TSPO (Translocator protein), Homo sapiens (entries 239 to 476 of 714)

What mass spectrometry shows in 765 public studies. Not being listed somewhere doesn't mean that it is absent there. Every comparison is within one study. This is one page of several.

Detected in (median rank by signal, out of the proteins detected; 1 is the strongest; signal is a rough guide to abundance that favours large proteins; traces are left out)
left ventricle  no. 1500 of 5300 (4 studies, 380 to 2700)
stratum corneum  no. 1200 of 3500 (1 study)
DKFZ-BT66 cells  no. 1600 of 5700 (1 study)
MOLM-13 cells  no. 1800 of 7600 (2 studies, 1500 to 2100)
KG-1 cells  no. 1600 of 6000 (1 study)
skin organoid epidermis  no. 1800 of 7100 (1 study)
MCF7 cells  no. 1700 of 6400 (9 studies, middle half 1200 to 3000)
Hs 578T cells  no. 1600 of 5800 (1 study)
pancreatic stellate cells  no. 1400 of 4200 (1 study)
T47D cells  no. 1600 of 5900 (3 studies, 1300 to 3900)
WM239A cells  no. 1800 of 7200 (1 study)
prostate cancer cells  no. 1900 of 8400 (2 studies, 1500 to 2300)
imBMEP-A cells  no. 1300 of 3500 (1 study)
H4 neuroglioma cells  no. 1300 of 3500 (1 study)
293T cells  no. 1900 of 7600 (1 study)
3D bone model  no. 1200 of 3300 (1 study)
Tig120 fibroblasts  no. 1300 of 3500 (1 study)
aortic endothelial cells  no. 1700 of 6100 (2 studies, 1400 to 2000)
A2780 cells  no. 1900 of 7600 (2 studies, 1500 to 2200)
colon mucosa  no. 1300 of 3700 (4 studies, 520 to 1800)
terminal ileum  no. 840 of 1500 (1 study)
surgical drain fluid  no. 890 of 1700 (1 study)
DKFZ-BT40 cells  no. 1600 of 5600 (1 study)
293T cells (Homo sapiens with Severe acute respiratory syndrome coronavirus 2)  no. 1900 of 7600 (1 study)
Panc 10.05 cells  no. 1600 of 5500 (1 study)
RPE1 cells  no. 1200 of 3000 (2 studies, 300 to 2200)
skeletal muscle fibers  no. 1200 of 2700 (2 studies, 1100 to 1200)
HSMM-C3 cells  no. 1400 of 4100 (1 study)
B cells  no. 1500 of 4400 (2 studies, 1000 to 1900)
KM12 cells  no. 1700 of 5500 (2 studies, 750 to 2600)
SIG-M5 cells  no. 1700 of 5800 (1 study)
MUTZ-3 cells  no. 1500 of 4200 (1 study)
coronary artery smooth muscle cells  no. 1300 of 3400 (1 study)
RKO cells  no. 1900 of 7100 (4 studies, 1500 to 3300)
microglia  no. 1900 of 7200 (1 study)
T24 cells  no. 1700 of 5700 (3 studies, 1200 to 3600)
transplanted colon organoids  no. 1600 of 4700 (1 study)
astrocytes (Homo sapiens with Human immunodeficiency virus 1 with Severe acute respiratory syndrome coronavirus 2)  no. 1700 of 5600 (1 study)
dermal microvascular endothelial cells  no. 1900 of 6700 (2 studies, 1200 to 2500)
HFFF-TERT fibroblasts (Homo sapiens with Human betaherpesvirus 5)  no. 2000 of 7800 (1 study)
double-positive cells  no. 1800 of 5800 (1 study)
drain fluid  no. 900 of 1500 (1 study)
GAMG cells  no. 2000 of 7000 (2 studies, 1900 to 2000)
medulloblastoma  no. 2100 of 7700 (2 studies, 1700 to 2400)
WI-38 cells  no. 1200 of 2500 (1 study)
pericytes (Homo sapiens with Human immunodeficiency virus 1 with Severe acute respiratory syndrome coronavirus 2)  no. 1900 of 6500 (1 study)
OCI-AML5 cells  no. 1800 of 5900 (1 study)
MKL-1 cells (Homo sapiens with Merkel cell polyomavirus)  no. 1500 of 3900 (1 study)
RD cells  no. 2100 of 7700 (2 studies, 1800 to 2500)
naive B cells  no. 1400 of 3300 (2 studies, 740 to 2000)
HT-29 cells  no. 2200 of 8300 (4 studies, 440 to 4500)
MIA PaCa-2 cells  no. 1900 of 6100 (7 studies, 600 to 4500)
myoblasts  no. 1400 of 3400 (1 study)
pancreatic ductal adenocarcinoma xenograft (Homo sapiens with Mus musculus)  no. 1300 of 2800 (1 study)
induced regulatory T cells  no. 1400 of 3500 (1 study)
NB4 cells  no. 1900 of 6000 (1 study)
A375 cells  no. 2100 of 7100 (6 studies, 1400 to 3600)
BT-549 cells  no. 1800 of 5200 (2 studies, 1000 to 2500)
SNU-387 cells  no. 1900 of 6300 (2 studies, 1600 to 2300)
brown adipocytes  no. 1400 of 3100 (1 study)
SF188 cells  no. 1300 of 2800 (1 study)
primary hepatocytes  no. 1800 of 5400 (2 studies, 1500 to 2100)
SKOV3-IP1 cells  no. 2000 of 6300 (1 study)
SCC-25 cells  no. 1400 of 3300 (1 study)
LS1034 cells  no. 2200 of 7900 (1 study)
white matter  no. 1500 of 3600 (1 study)
CD34+ bone marrow cells  no. 1600 of 4100 (1 study)
lung  no. 1700 of 4700 (7 studies, 550 to 2800)
A-498 cells  no. 2100 of 7400 (1 study)
skin-derived mast cells  no. 1600 of 4100 (1 study)
SaOS-2 cells  no. 1800 of 5400 (2 studies, 1700 to 1900)
bone marrow mesenchymal stem cells  no. 1900 of 5500 (2 studies, 1400 to 2400)
urine  no. 1200 of 2300 (1 study)
diffuse intrinsic pontine glioma cells  no. 1300 of 2600 (1 study)
olfactory neuroepithelial cells  no. 1400 of 2900 (1 study)
femoral artery  no. 1500 of 3600 (1 study)
MDA-MB-231 cells  no. 1800 of 5100 (17 studies, middle half 1100 to 2300)
U2OS cells  no. 2100 of 6700 (9 studies, middle half 1500 to 3800)
MM6 cells  no. 2000 of 5900 (1 study)
N/TERT keratinocytes  no. 1800 of 4700 (1 study)
neurons  no. 2000 of 5800 (1 study)
iPSC-derived myoblasts  no. 2000 of 5700 (1 study)
A549 cells (Homo sapiens with Influenza A virus)  no. 2400 of 8600 (3 studies, 1900 to 4900)
SW1990 cells  no. 2200 of 7000 (1 study)
osteoblasts  no. 2200 of 7100 (1 study)
OE33 cells  no. 2000 of 5500 (1 study)
pericytes (Homo sapiens with Severe acute respiratory syndrome coronavirus 2)  no. 2100 of 6500 (1 study)
acute myeloid leukemia cells  no. 1700 of 4300 (1 study)
medulloblastoma tumor  no. 2400 of 8300 (1 study)
liver  no. 1900 of 4800 (14 studies, middle half 1300 to 2200)
heart left ventricle  no. 2200 of 6800 (2 studies, 2100 to 2300)
chronic lymphocytic leukemia cells  no. 1600 of 3600 (2 studies, 1100 to 2200)
endothelial cells  no. 1400 of 2700 (2 studies, 580 to 2200)
cardiac fibroblasts  no. 1700 of 3900 (1 study)
pancreatic cancer cells  no. 1800 of 4000 (1 study)
CFPAC-1 cells  no. 1300 of 2100 (1 study)
bone marrow plasma cells  no. 2200 of 5900 (1 study)
HEK293T cells  no. 2200 of 6200 (13 studies, middle half 1800 to 2900)
Mono-Mac-6 cells  no. 2200 of 6000 (1 study)
high-grade glioma  no. 1900 of 4600 (1 study)
Ewing sarcoma xenograft tumors (Homo sapiens with Mus musculus)  no. 2100 of 5600 (1 study)
colon organoids  no. 2500 of 7500 (1 study)
craniopharyngioma  no. 1700 of 3600 (1 study)
urinary bladder  no. 1900 of 4600 (1 study)
HAP1 cells  no. 2400 of 7000 (7 studies, 960 to 3900)
pancreatic islets  no. 2000 of 4700 (1 study)
memory T cells  no. 2200 of 5500 (1 study)
A549 cells (Homo sapiens with Influenza B virus)  no. 2100 of 5300 (1 study)
DLD-1 cells  no. 2400 of 6600 (5 studies, 1300 to 3200)
A549 cells  no. 2400 of 6500 (17 studies, middle half 1400 to 3000)
H226 cells  no. 1600 of 3100 (1 study)
pancreatic stroma  no. 2200 of 5300 (1 study)
HD-MB03 cells  no. 1900 of 4300 (2 studies, 1800 to 2100)
granulosa cells  no. 1600 of 3100 (2 studies, 1500 to 1800)
Panc-1 cells  no. 2500 of 7200 (4 studies, 1800 to 3900)
SUIT-2 cells  no. 1400 of 2100 (1 study)
cytotrophoblast progenitor cells  no. 1600 of 2900 (1 study)
internal thoracic artery endothelial cells  no. 1700 of 3000 (1 study)
hepatocyte spheroids  no. 1800 of 3400 (2 studies, 1400 to 2100)
MDA-MB-468 cells  no. 2500 of 6700 (3 studies, 1700 to 6300)
HCT116 cells  no. 2500 of 6700 (17 studies, middle half 1600 to 3400)
A549-ACE2 cells  no. 2300 of 5400 (2 studies, 1300 to 3200)
A673 cells  no. 2400 of 5900 (2 studies, 1700 to 3000)
HEL92.1.7 cells  no. 2400 of 5800 (1 study)
SW480 cells  no. 2700 of 7900 (3 studies, 780 to 4000)
low-grade serous ovarian cancer cells  no. 1800 of 3400 (1 study)
HCT-15 cells  no. 2300 of 5400 (1 study)
Capan-2 cells  no. 1500 of 2200 (1 study)
kidney cortex  no. 2100 of 4600 (2 studies, 1400 to 2800)
uterine fluid  no. 1600 of 2400 (1 study)
H1299 cells  no. 2700 of 7300 (3 studies, 460 to 2800)
brain  no. 2300 of 5100 (1 study)
hTERT RPE-1 cells  no. 2500 of 6100 (2 studies, 1900 to 3100)
2102Ep cells  no. 1800 of 3200 (1 study)
A549-ACE2 cells (Homo sapiens with Severe acute respiratory syndrome coronavirus 2)  no. 2400 of 5400 (2 studies, 1400 to 3300)
RCC4 cells  no. 2600 of 6300 (1 study)
cerebral organoids  no. 2800 of 7500 (3 studies, 2200 to 3700)
NB1 cells  no. 3000 of 8300 (2 studies, 2400 to 3500)
glioblastoma stem cells  no. 1600 of 2500 (1 study)
paraganglioma  no. 1900 of 3500 (1 study)
Huh7 cells  no. 2700 of 7000 (4 studies, 1000 to 3700)
ARPE-19 cells  no. 3000 of 8300 (1 study)
HFFF2 cells  no. 2700 of 6700 (1 study)
UM-UC-3 cells  no. 2400 of 5200 (1 study)
KG-1a cells  no. 2600 of 6000 (1 study)
iPSC-derived macrophages  no. 2800 of 7200 (2 studies, 2700 to 3000)
pancreas  no. 2700 of 6300 (2 studies, 1200 to 4100)
SD-1 cells  no. 2500 of 5700 (1 study)
RT-112 cells  no. 1700 of 2600 (1 study)
HEK293 cells  no. 2900 of 7100 (15 studies, middle half 1800 to 3300)
SET-2 cells  no. 2600 of 5900 (1 study)
HCC1937 cells  no. 2200 of 4100 (1 study)
enteroids  no. 2700 of 6300 (1 study)
kidney tubular epithelial cells  no. 3300 of 9200 (1 study)
MM1 cells  no. 2600 of 5900 (3 studies, 740 to 3100)
stem cell-derived cardiomyocyte aggregates  no. 2200 of 4000 (1 study)
SU.86.86 cells  no. 3100 of 7900 (1 study)
colorectal cancer organoids  no. 2700 of 6200 (1 study)
mitral valve  no. 1900 of 3000 (1 study)
HFFF-TERT fibroblasts (Homo sapiens with Vaccinia virus)  no. 2900 of 6900 (2 studies, 2500 to 3400)
ovarian carcinoma  no. 2300 of 4400 (1 study)
activated CD4+ T cells  no. 2100 of 3400 (1 study)
Ishikawa cells  no. 2600 of 5400 (2 studies, 1100 to 4200)
MCF7 and T47D cells  no. 3100 of 7400 (1 study)
UT-7 cells  no. 2800 of 5900 (1 study)
SK-N-SH cells  no. 2100 of 3300 (1 study)
brain organoids (Homo sapiens with Oropouche virus)  no. 2600 of 5200 (1 study)
K562 cells  no. 2900 of 6200 (9 studies, middle half 2700 to 3300)
U937 cells  no. 2700 of 5400 (6 studies, 1100 to 3500)
bone marrow stromal stem cells  no. 2300 of 3700 (1 study)
Burkitt lymphoma tumor  no. 2600 of 4900 (1 study)
pleura  no. 2800 of 5500 (1 study)
sperm  no. 2700 of 5000 (3 studies, 2100 to 3200)
LUHMES cells  no. 2600 of 4700 (2 studies, 1500 to 3700)
HFFF-TERT fibroblasts  no. 3200 of 6900 (2 studies, 2800 to 3500)
HMC3 cells  no. 3400 of 8100 (2 studies, 1200 to 5600)
HEL cells  no. 2800 of 5500 (1 study)
cerebral cortex  no. 2900 of 5500 (2 studies, 2000 to 3800)
EA.hy926 cells  no. 3500 of 7900 (2 studies, 780 to 6100)
exocrine pancreas parenchyma  no. 3000 of 5900 (1 study)
OVCAR-8 cells  no. 3100 of 6300 (2 studies, 1900 to 4300)
hematopoietic stem cells  no. 2300 of 3500 (1 study)
EBC-1 cells  no. 3300 of 7100 (1 study)
HEK293T cells (Homo sapiens with Severe acute respiratory syndrome coronavirus 2)  no. 2900 of 5200 (1 study)
osteosarcoma cells  no. 3300 of 7100 (1 study)
HFFF2 cells (Homo sapiens with Human betaherpesvirus 5)  no. 3300 of 6800 (1 study)
giant cell tumor of bone cells  no. 3300 of 7000 (1 study)
Huh7 cells (Homo sapiens with Severe acute respiratory syndrome coronavirus 2)  no. 3500 of 7600 (1 study)
iPSC-derived astrocytes (Homo sapiens with JC polyomavirus)  no. 3500 of 7600 (1 study)
urothelial cells  no. 3500 of 7500 (1 study)
THP-1 macrophages (Homo sapiens with Vaccinia virus)  no. 3500 of 7200 (1 study)
U1 cells (Homo sapiens with Human immunodeficiency virus 1)  no. 3300 of 6400 (1 study)
CD4+CCR6+ T cells  no. 2900 of 5000 (1 study)
Huh7 cells (Homo sapiens with MERS coronavirus)  no. 3500 of 6900 (1 study)
OECM-1 cells  no. 3400 of 6700 (1 study)
urothelial cells (Homo sapiens with BK polyomavirus)  no. 3700 of 7500 (1 study)
cortical organoids  no. 3100 of 5500 (2 studies, 2900 to 3400)
mesangial cells  no. 3600 of 6800 (1 study)
naive T cells  no. 3300 of 5400 (1 study)
A549-hACE2 cells  no. 3700 of 6700 (1 study)
renal proximal tubular epithelial cells  no. 3900 of 7500 (1 study)
NCI-H1568 cells  no. 3800 of 7200 (1 study)
A549-hACE2 cells (Homo sapiens with Severe acute respiratory syndrome coronavirus 2)  no. 3700 of 6700 (1 study)
right atrium  no. 3300 of 5200 (1 study)
cancer-associated fibroblasts  no. 3700 of 6700 (2 studies, 3400 to 4000)
cancer cell lines  no. 3800 of 6900 (2 studies, 3500 to 4200)
GSC456 glioblastoma stem cells  no. 3800 of 7000 (1 study)
K029A cells  no. 3700 of 6600 (1 study)
renal proximal tubular epithelial cells (Homo sapiens with BK polyomavirus)  no. 4000 of 7500 (1 study)
retinal pigment epithelium  no. 3900 of 7100 (1 study)
iPSC-derived cardiomyocytes  no. 3800 of 6500 (1 study)
1BR3-hTERT cells  no. 4000 of 7400 (1 study)
BT-20 cells  no. 4300 of 8100 (1 study)
SH-SY5Y cells  no. 4400 of 8400 (7 studies, 1500 to 6300)
temporal cortex  no. 3500 of 5300 (1 study)
1321N1 cells  no. 5000 of 11000 (1 study)
metastatic pancreatic ductal adenocarcinoma tumor  no. 4100 of 7000 (1 study)
pancreatic neuroendocrine neoplasm  no. 4200 of 7000 (1 study)
cholangiocytes  no. 4300 of 7500 (1 study)
Ramos cells  no. 4100 of 6600 (1 study)
Hep3B2.1-7 cells  no. 4100 of 6600 (1 study)
iPSC-derived retinal pigment epithelium  no. 4400 of 7600 (1 study)
SNU-C5 cells (Homo sapiens with Escherichia coli)  no. 4900 of 9100 (1 study)
MRC-5 cells  no. 3900 of 5900 (1 study)
MRC-5 cells (Homo sapiens with Simian adenovirus Y25 with Severe acute respiratory syndrome coronavirus 2)  no. 3900 of 5900 (1 study)
intestinal epithelial cell monolayers  no. 3800 of 5500 (1 study)
KYSE-270 cells  no. 4600 of 8300 (1 study)
MelJuSo cells  no. 4200 of 6700 (1 study)
midbrain organoids  no. 4100 of 6300 (1 study)
SNU-C5 cells  no. 4600 of 8000 (1 study)
ovarian clear cell carcinoma cells  no. 4100 of 6100 (1 study)
GP2d cells  no. 4100 of 6200 (1 study)
Ewing sarcoma cells  no. 4500 of 7300 (1 study)
cervical squamous cell carcinoma cells  no. 4200 of 6300 (1 study)
CD34+ hematopoietic stem/progenitor cells  no. 4400 of 7000 (1 study)
prefrontal cortex  no. 5000 of 8500 (1 study)
fibroblasts (Homo sapiens with human cytomegalovirus)  no. 4400 of 6600 (1 study)
Huh7 cells (Homo sapiens with SARS coronavirus)  no. 4400 of 6500 (1 study)